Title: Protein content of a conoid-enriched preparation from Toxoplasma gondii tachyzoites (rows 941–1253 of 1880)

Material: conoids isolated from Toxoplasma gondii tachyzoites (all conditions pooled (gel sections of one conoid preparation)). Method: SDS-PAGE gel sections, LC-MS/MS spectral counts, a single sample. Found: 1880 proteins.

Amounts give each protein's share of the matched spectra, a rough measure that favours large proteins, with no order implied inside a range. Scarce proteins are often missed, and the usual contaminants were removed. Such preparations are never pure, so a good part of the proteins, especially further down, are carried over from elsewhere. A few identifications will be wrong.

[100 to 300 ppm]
symbol	accession	name
ACP	A0A125YUR0	Acyl carrier protein
ALP1	A0A125YSC1	Actin like protein ALP1
ALV7	S8GG14	Alveolin domain containing intermediate filament IMC11
AP2VIII2	S8GJZ9	AP2 domain transcription factor AP2VIII-2
AP2VIII7	S8F0Y8	AP2 domain transcription factor AP2VIII-7
AP2X1	S8G6D4	AP2 domain transcription factor AP2X-1
AP2X4	S8GEQ8	AP2 domain transcription factor AP2X-4
AP2XI3	S8ERW4	AP2 domain transcription factor AP2XI-3
AP2XII8	S8ESC0	AP2 domain transcription factor AP2XII-8
ApiAT6-1	A0A125YQS6	Amino acid transporter 6-1
APT1	S8F1G8	Apicoplast triosephosphate translocator APT1
CDPK9	A0A125YFH6	non-specific serine/threonine protein kinase
ELP3	A0A125YMC0	tRNA carboxymethyluridine synthase
GRA4	S8EUV6	Dense granule protein GRA4
GRA6	A0A125YS55	Dense granule protein GRA6
GRA8	S8F761	Dense granule protein GRA8
GRA9	A0A125YVM0	Dense granule protein GRA9
HDAC3	A0A125YPH4	Histone deacetylase
ISP2	A0A125YYN0	IMC sub-compartment protein ISP2
ISP3	A0A125YUT6	IMC sub-compartment protein ISP3
MIC16	S8F3A0	Microneme protein MIC16
POLR2E	A0A125YNC1	DNA-directed RNA polymerase II RPB5
RON1	A0A125YHF5	Rhoptry neck protein RON1
RON6	S8GK12	Rhoptry neck protein RON6
ROP10	A0A125YX58	Rhoptry protein ROP10
ROP15	S8GHP7	Rhoptry protein ROP15
ROP2A	S8EVP5	Rhoptry protein ROP2A
RPL31	A0A125YYY3	Ribosomal protein RPL31
RPP1	A0A125YWZ2	Ribosomal protein RPP1
RPS19	S8F069	Ribosomal protein RPS19
RPS21	A0A125YS46	40S ribosomal protein S21
RPS26	A0A125YVY9	40S ribosomal protein S26
SRS17B	A0A125YRK8	SAG-related sequence SRS17B
SRS29C	A0A125YHM6	SAG-related sequence SRS29C
SRS57	A0A125YY85	SAG-related sequence SRS57
TAF5	S8FCN0	Transcription initiation factor TFIID subunit TAF5
TFIIB	A0A125YL74	General transcription factor TFIIB
TGME49_200310	A0A125YGK0	Transmembrane protein
TGME49_201230	S8F9P8	Kinesin motor domain-containing protein
TGME49_201270	S8GP32	Uncharacterized protein
TGME49_202040	S8GNY1	Uncharacterized protein
TGME49_202870	S8F324	SAP domain-containing protein
TGME49_203600	S8GNF7	Transmembrane protein
TGME49_204370	A0A125YZA0	Mitochondrial pyruvate carrier
TGME49_205350	A0A125YTU8	Elongation of fatty acids protein
TGME49_206320	S8F2H8	Transmembrane protein
TGME49_206540	S8F8P1	Transmembrane protein
TGME49_206670	S8F8N1	RRM domain-containing protein
TGME49_207370	S8GKV7	Uncharacterized protein
TGME49_207760	A0A125YH97	DnaJ C terminal region domain-containing protein
TGME49_208400	S8GUV7	Uncharacterized protein
TGME49_208830	A0A125YUV5	FMP27 C-terminal domain-containing protein
TGME49_209170	A0A125YYQ0	Transmembrane protein
TGME49_209680	S8GKF2	Uncharacterized protein
TGME49_209800	A0A125YSC7	Formate-nitrite transporter 1
TGME49_209880	S8F8N4	Glutamic acid-rcih protein, putative
TGME49_210810	A0A125YQ78	Uncharacterized protein
TGME49_210820	A0A125YKS3	Transmembrane protein
TGME49_213730	S8FC38	Lanthionine synthetase C family protein
TGME49_214090	S8EZH5	Signal peptidase
TGME49_214150	A0A125YMS9	Mitochondrial inner membrane translocase subunit TIM17, putative
TGME49_214200	S8ET28	WD domain, G-beta repeat-containing protein
TGME49_214250	A0A125YPC9	Transmembrane protein
TGME49_214350	A0A125YQA6	Obg-like ATPase 1
TGME49_214440	S8ET05	holo-[acyl-carrier-protein] synthase
TGME49_214530	S8GDN0	DnaJ domain-containing protein
TGME49_214910	S8EVW8	Uncharacterized protein
TGME49_215220	S8EZC4	Uncharacterized protein
TGME49_216060	A0A125YJI6	Transmembrane protein
TGME49_216180	A0A125YZ88	Transmembrane protein
TGME49_216590	S8ETD7	HEAT repeat-containing protein
TGME49_216790	A0A125YMA1	ATP-binding cassette sub-family E member 1, putative
TGME49_216880	A0A125YYS0	Guanine nucleotide-binding protein
TGME49_217460	A0A125YXL3	glutamine--tRNA ligase
TGME49_217530	S8EN88	Transmembrane protein
TGME49_217688	S8FZU9	Uncharacterized protein
TGME49_218270	A0A125YIV8	Transmembrane protein
TGME49_218540	S8EN43	Peptidase S15, putative
TGME49_218600	S8G8S2	RNA recognition motif-containing protein
TGME49_219170	S8FZH9	Uncharacterized protein
TGME49_219810	S8G8I6	Transmembrane protein
TGME49_219850	S8G8I1	proline--tRNA ligase
TGME49_220900	S8GTQ4	Uncharacterized protein
TGME49_221180	S8FDY9	Transmembrane protein
TGME49_221590	A0A125YN05	Dual specificity phosphatase, catalytic domain-containing protein
TGME49_221850	S8F805	Prohibitin family protein, putative
TGME49_223500	S8EU00	Uncharacterized protein
TGME49_223540	S8G5F5	Importin-beta N-terminal domain-containing protein
TGME49_223600	S8EU05	Transmembrane protein
TGME49_223930	A0A125YNA1	RNA recognition motif-containing protein
TGME49_224090	S8GER1	3-hydroxyisobutyryl-CoA hydrolase
TGME49_224340	S8GET1	Transmembrane protein
TGME49_224820	S8EU85	Uncharacterized protein
TGME49_224960	S8F0K5	Preprotein translocase subunit Sec66
TGME49_225160	S8F0M7	Transmembrane protein
TGME49_225555	A0A125YN67	Transmembrane protein
TGME49_225710	A0A125YKI7	Mitochondrial import inner membrane translocase subunit TIM22
TGME49_226020	A0A125YKC2	Transporter, major facilitator family protein
TGME49_226030	A0A125YVN4	AGC kinase
TGME49_226660	S8F0Z2	Uncharacterized protein
TGME49_226690	S8G627	Transmembrane protein
TGME49_226710	S8F0Z6	Transmembrane protein
TGME49_226950	S8EXR9	IgA-specific metalloendopeptidase
TGME49_227030	A0A125YJ56	Immune mapped protein 2 N-terminal domain-containing protein
TGME49_227420	S8EUV8	4-hydroxy-3-methylbut-2-enyl diphosphate reductase
TGME49_227910	A0A125YW21	Uncharacterized protein
TGME49_227920	A0A125YWV1	Uncharacterized protein
TGME49_227948	S8G6E0	Peptidase M16 inactive domain-containing protein
TGME49_227970	S8F1A0	Histone family DNA-binding protein
TGME49_228100	S8EXY8	WD domain, G-beta repeat-containing protein
TGME49_228190	A0A125YGE0	Eukaryotic initiation factor-3, subunit 5, putative
TGME49_230100	A0A125YFK0	ER membrane protein complex subunit 3
TGME49_230510	A0A125YP30	Transmembrane protein
TGME49_231150	A0A125YRU0	Metallo-beta-lactamase domain-containing protein
TGME49_231160	A0A125YPL6	Uncharacterized protein
TGME49_231210	A0A125YPI0	Sarcalumenin/eps15 family protein
TGME49_231460	S8EZW8	Uncharacterized protein
TGME49_232080	S8GK56	Uncharacterized protein
TGME49_232260	A0A125YGI5	Transmembrane protein
TGME49_232520	A0A125YQE2	Ribosome production factor 2 homolog
TGME49_233000	S8GAM4	KOW motif domain-containing protein
TGME49_234510	S8EWL9	Ankyrin repeat-containing protein
TGME49_235170	S8GEA3	Replication factor C subunit 1
TGME49_235660	S8EWF9	Transmembrane protein
TGME49_235880	A0A125YT77	Mitochondrial pyruvate carrier
TGME49_235970	A0A125YRD3	protein-synthesizing GTPase
TGME49_236560	S8EWA6	Uncharacterized protein
TGME49_236580	A0A125YFG8	H/ACA ribonucleoprotein complex subunit 2
TGME49_236890	S8G4Q4	Transmembrane protein
TGME49_237180	S8ET73	Uncharacterized protein
TGME49_237230	S8G4M3	Transmembrane protein
TGME49_239010	S8F4W1	Uncharacterized protein
TGME49_239050	A0A125YQ98	Uncharacterized protein
TGME49_240090	A0A125YL00	non-specific serine/threonine protein kinase
TGME49_240570	S8GQ73	Transmembrane protein
TGME49_240710	S8FAJ1	RNA recognition motif-containing protein
TGME49_241000	A0A125YQU7	Transmembrane protein
TGME49_241170	S8FAG1	K Homology domain-containing protein
TGME49_242840	A0A125YNN9	Membrane protein
TGME49_243390	S8F3U7	ER membrane protein complex subunit 7 beta-sandwich domain-containing protein
TGME49_243490	S8F6Y6	BCS1 family isoform 9, putative
TGME49_243800	S8FA45	Long-chain fatty acid CoA ligase, putative
TGME49_243920	A0A125YSK8	DNA helicase
TGME49_244310	A0A125YSF2	Developmentally-regulated GTP-binding protein 1
TGME49_244370	A0A125YIE1	TDC1, putative
TGME49_244460	S8GPR1	Uncharacterized protein
TGME49_244870	S8GFI4	Quinone oxidoreductase, putative
TGME49_244910	S8GPW1	MIZ/SP-RING zinc finger domain-containing protein
TGME49_245610	S8G007	Transmembrane protein
TGME49_247410	A0A125YRP2	Transmembrane protein
TGME49_247440	S8ERT0	Transmembrane protein
TGME49_247580	S8G0B0	Glutaredoxin domain-containing protein
TGME49_248120	S8G9L3	RSC6/BAF60A-like with A SWIB domain, related protein
TGME49_248130	S8EVD1	Uncharacterized protein
TGME49_248300	S8G0F1	Transmembrane protein
TGME49_248520	A0A125YQZ6	Uncharacterized protein
TGME49_248670	A0A125YR49	H(+)-exporting diphosphatase
TGME49_248860	A0A125YJG6	Transmembrane protein
TGME49_248950	S8EVK3	Carrier superfamily protein
TGME49_249325	A0A125YK10	Uncharacterized protein
TGME49_249670	A0A125YP92	Cathepsin B
TGME49_250010	S8ES94	Sad1 / UNC family C-terminal protein
TGME49_251590	S8GA80	Uncharacterized protein
TGME49_251630	S8EW32	Slc30a2 protein
TGME49_252290	A0A125YID0	Importin subunit alpha
TGME49_252500	S8F7N5	Polo kinase
TGME49_253090	S8FAP9	RNA helicase
TGME49_254050	A0A125YG82	Optic atrophy 3 protein (Opa3) protein
TGME49_255440	A0A125YUW8	Metaxin glutathione S-transferase domain-containing protein
TGME49_255690	S8F0G8	2-C-methyl-D-erythritol 2,4-cyclodiphosphate synthase
TGME49_256000	A0A125YGT5	Endoplasmic reticulum retention receptor
TGME49_257070	A0A125YX80	Major ampullate spidroin 2
TGME49_257160	A0A125YFT2	Uncharacterized protein
TGME49_257350	A0A125YZL1	Eukaryotic translation initiation factor, putative
TGME49_257430	A0A125YXV7	Uncharacterized protein
TGME49_257440	S8F0Q8	SCO1/SenC protein
TGME49_257480	S8GL69	NADP-dependent succinate-semialdehyde dehydrogenase
TGME49_258240	S8F110	Chromodomain helicase DNA binding protein CHD1/SWI2/SNF2
TGME49_258380	S8GC03	Elongation factor p (Ef-p) kow family domain-containing protein
TGME49_259000	A0A125YWT1	ER membrane protein complex subunit 4
TGME49_259550	A0A125YMN5	Dihydropteroate synthase
TGME49_260020	S8GCC6	Transmembrane protein
TGME49_260320	S8F1C8	Noc2p family protein
TGME49_260870	A0A125YKJ5	Zinc finger cdgsh type protein
TGME49_260990	A0A125YX61	Uncharacterized protein
TGME49_261250	A0A125YX75	Histone H2A
TGME49_261440	A0A125YNN5	ARM repeats containing protein
TGME49_261580	A0A125YFR3	Histone H2A
TGME49_261710	A0A125YR38	Ankyrin repeat-containing protein
TGME49_262520	A0A125YQ35	Cyclophilin, putative
TGME49_262640	A0A125YRH6	Cg8 family protein
TGME49_263060	S8F830	Proteasome/cyclosome repeat-containing protein
TGME49_263630	A0A125YIA2	Transmembrane protein
TGME49_263660	A0A125YUJ8	Transmembrane protein
TGME49_263990	A0A125YPS5	Uncharacterized protein
TGME49_264160	S8F288	RNA helicase
TGME49_264980	S8EWD9	Uncharacterized protein
TGME49_265360	S8EZA3	HotDog ACOT-type domain-containing protein
TGME49_266320	S8EZ51	Glycosyltransferase family protein
TGME49_267300	A0A125YXB7	COPI associated protein
TGME49_267420	S8EYX3	Mago nashi family protein 2, putative
TGME49_267590	S8F244	Transmembrane protein
TGME49_267775	S8F225	RAP domain-containing protein
TGME49_267810	A0A125YT53	Rab 5
TGME49_268580	S8G906	Erythrocyte membrane pfemp3, related protein
TGME49_268810	A0A125YK54	Casein kinase II subunit beta
TGME49_269260	S8EY50	Transmembrane protein
TGME49_269410	S8EY60	STEEP1 domain-containing protein
TGME49_269960	S8F1B8	14-3-3 superfamily protein
TGME49_270150	S8G9H8	RAP domain-containing protein
TGME49_270360	S8F1E8	Uncharacterized protein
TGME49_270800	S8GIX1	GAF domain-containing protein
TGME49_270830	S8F4P0	Small nuclear ribonucleoprotein Sm D2
TGME49_271610	S8EYL8	Pyrroline-5-carboxylate reductase
TGME49_271740	S8F4U4	Zinc finger PHD-type domain-containing protein
TGME49_272350	A0A125YTD6	mRNA export protein
TGME49_272390	S8G9X7	Transmembrane protein
TGME49_272490	S8G9Y6	Protoporphyrinogen oxidase
TGME49_273310	A0A125YTC4	Uncharacterized protein
TGME49_273630	S8F231	DnaJ domain-containing protein
TGME49_273885	S8GJN0	RAP domain-containing protein
TGME49_273930	A0A125YLD3	DNA topoisomerase domain-containing protein
TGME49_273950	A0A125YX48	Replication factor C subunit 5, putative
TGME49_273960	S8EZ13	Chaperonin GroS protein
TGME49_275480	S8GDA5	Myb family DNA-binding domain-containing protein
TGME49_275802	S8GJ89	Signal recognition particle subunit SRP72
TGME49_275990	S8GTN7	Uncharacterized protein
TGME49_276210	S8GJA5	Phosphoglycerate mutase family protein
TGME49_276930	A0A125YPT5	Immune mapped protein 2 N-terminal domain-containing protein
TGME49_277270	S8EWH6	NTPase II
TGME49_277970	S8GAL8	Dolichol-phosphate mannosyltransferase subunit 1
TGME49_278530	A0A125YYC3	Multiprotein bridging factor type 1 family transcriptional co-activator, putative
TGME49_278850	A0A125YWM0	Palmitoyltransferase
TGME49_278960	A0A125YMC3	Transmembrane protein
TGME49_279330	A0A125YT38	DEAD/DEAH box helicase family protein
TGME49_279340	A0A125YXH9	VMA21-like domain protein
TGME49_283710	A0A125YW34	Longevity-assurance protein (LAG1) domain-containing protein
TGME49_283730	S8FBC1	Transmembrane 9 superfamily member
TGME49_284050	S8F542	DEAD/DEAH box helicase domain-containing protein
TGME49_285240	S8F509	3-oxo-5-alpha-steroid 4-dehydrogenase
TGME49_287480	S8GH21	Tetratricopeptide repeat-containing protein
TGME49_287500	S8F8T7	CCT-theta
TGME49_288030	S8GHA6	Transmembrane protein
TGME49_288510	S8G806	ubiquitinyl hydrolase 1
TGME49_288710	S8GHE1	Transmembrane protein
TGME49_289150	S8EZW6	Transmembrane protein
TGME49_289320	A0A125YW65	Casein kinase I
TGME49_289800	A0A125YFZ6	GOLD domain-containing protein
TGME49_290700	S8EX63	Transmembrane protein
TGME49_290720	S8F3H5	Vacuolar proton translocating ATPase subunit, putative
TGME49_290840	S8F082	Serine protease
TGME49_290850	A0A125YRT3	WD40 repeat-containing protein SMU1
TGME49_290960	S8EX81	Pyruvate phosphate dikinase, pep/pyruvate binding domain-containing protein
TGME49_291300	A0A125YZA5	RER1 protein, putative
TGME49_292360	S8F0K6	Transmembrane protein
TGME49_294190	A0A125YR83	Enoyl-CoA hydratase/isomerase family protein
TGME49_294250	A0A125YFJ0	WD domain, G-beta repeat-containing protein
TGME49_294340	S8FFI1	Uncharacterized protein
TGME49_294550	S8FCG7	Dynein heavy chain, cytoplasmic
TGME49_294710	A0A125YVJ3	RNA recognition motif-containing protein
TGME49_294770	A0A125YN22	Armadillo/beta-catenin family repeat-containing protein
TGME49_294790	A0A125YPS8	Uncharacterized protein
TGME49_295090	A0A125YXC4	OST3/OST6 family protein
TGME49_297270	S8GU77	Transmembrane protein
TGME49_297650	S8GJY7	Ser/Thr phosphatase family protein
TGME49_298040	S8F8G9	Ribosome-binding factor A
TGME49_300030	S8EQ41	Uncharacterized protein
TGME49_300060	A0A125YZH4	Signal peptidase complex subunit 3
TGME49_300200	A0A125YP81	Histone H2A
TGME49_300280	A0A125YHJ7	Sm protein B
TGME49_300380	S8G1J8	Endoplasmic reticulum oxidoreductin, putative
TGME49_300650	S8ETV8	Ycf24 family protein, putative
TGME49_304490	A0A125YVA8	Transmembrane protein
TGME49_304660	A0A125YQ14	Prostaglandin E synthase 2
TGME49_304670	A0A125YYU3	Leucine rich repeat-containing protein
TGME49_305240	A0A125YX83	XPA binding protein 2 family protein
TGME49_305270	S8GG18	Transmembrane protein
TGME49_305450	S8EYH3	Acetyltransferase, GNAT family protein
TGME49_305900	A0A125YLM8	Uncharacterized protein
TGME49_308000	S8EMW6	Gpi16 subunit, GPI transamidase component protein
TGME49_308920	A0A125YHH5	Splicing factor U2AF protein
TGME49_309560	A0A125YU36	Nmda receptor glutamate-binding chain
TGME49_310030	A0A125YN74	Cyclase-associated protein, putative
TGME49_310080	A0A125YRV0	AMP-binding enzyme domain-containing protein
TGME49_310460	A0A125YYB7	Rab6
TGME49_311150	A0A125YJA1	SURF1-like protein
TGME49_311210	S8EUS1	Transmembrane protein
TGME49_311290	A0A125YHT2	very-long-chain (3R)-3-hydroxyacyl-CoA dehydratase
TGME49_311400	S8GCI0	WD domain, G-beta repeat-containing protein
TGME49_311770	S8GCF2	Uncharacterized protein
TGME49_312622	S8EUE6	DUF803 domain-containing protein
TGME49_312990	A0A125YGG5	ATP-dependent RNA helicase
TGME49_313665	S8G2T9	Uncharacterized protein
TGME49_313910	S8EXT8	RNA recognition motif 2 protein
TGME49_314042	A0A125YX38	Holocytochrome c-type synthase
TGME49_314740	S8G2M6	PSP protein
TGME49_314790	A0A125YU70	Small nuclear ribonucleoprotein G
TGME49_314820	A0A125YU38	Atp synthase F1, epsilon subunit, putative
TGME49_315140	A0A125YYT5	WD domain, G-beta repeat-containing protein
TGME49_316280	S8G252	Transporter, major facilitator family protein
TGME49_316900	S8EQE2	Sas10 C-terminal domain-containing protein
TGME49_318510	A0A125YPA6	Vesicle-fusing ATPase
TGME49_318560	A0A125YPJ8	Protein-serine/threonine kinase
TGME49_319300	S8GHZ6	Glycosylphosphatidylinositol anchor attachment protein 1
TGME49_319340	A0A125YGF7	Kelch motif protein
TGME49_320015	A0A125YTB1	Uncharacterized protein
TGME49_320020	A0A125YJT1	Transporter, major facilitator family protein
TGME49_320460	S8FD11	ABC transporter transmembrane region domain-containing protein
TGME49_321400	S8FBK0	Signal peptidase complex subunit 1
TGME49_321570	A0A125YY88	Beta-hydroxyacyl-acyl carrier protein dehydratase (FABZ)
TGME49_323400	S8EU52	Cytochrome c oxidase subunit 3
TGME49_330000	S8EQL3	Cytochrome b
TPX1	S8EZ63	Glutathione peroxidase